## Flavobacterium johnsoniae Fjoh_4988 (Dihydrolipoamide acetyltransferase component of pyruvate dehydrogenase complex) [A5F9X8]

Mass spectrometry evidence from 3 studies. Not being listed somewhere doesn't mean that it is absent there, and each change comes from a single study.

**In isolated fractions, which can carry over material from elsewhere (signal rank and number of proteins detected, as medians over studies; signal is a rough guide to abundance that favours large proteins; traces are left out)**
- cultured cells, membranes | rank 150 of 1700 (2 studies, 80 to 220)
- cultured cells, soluble fraction | rank 210 of 2400 (1 study)
- cultured cells, outer membrane | rank 550 of 1800 (1 study)